Title: F57B9.1 – Putative pyridoxamine 5'-phosphate oxidase, Caenorhabditis elegans

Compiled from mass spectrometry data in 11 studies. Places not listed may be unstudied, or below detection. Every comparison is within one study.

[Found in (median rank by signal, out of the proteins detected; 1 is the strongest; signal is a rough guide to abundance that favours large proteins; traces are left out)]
  dauer larva  no. 1800 of 3100 (1 study)
  whole organism  no. 2100 of 3800 (3 studies, 1400 to 3100)
  young adult  no. 2800 of 4900 (1 study)
  L4 larva  no. 3100 of 6000 (1 study)
  whole body  no. 3000 of 5300 (4 studies, 1800 to 3200)
  whole animal  no. 3500 of 6000 (1 study)

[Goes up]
  insoluble fraction of lysate from non-synchronized hsp-17 deletion Caenorhabditis elegans heated at 37 °C | added Sip1 vs no added chaperone | 2-fold (n=4)

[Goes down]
  insoluble fraction of lysate from non-synchronized hsp-17 deletion Caenorhabditis elegans heated at 37 °C | added Hsp16.2 vs no added chaperone | 3.2-fold (n=4)
  whole 4-day-old adult Caenorhabditis elegans EG1285 unc-47p::GFP GABAergic reporter worms | 200 µg/mL silica nanoparticles vs water mock control | 1.8-fold (n=6)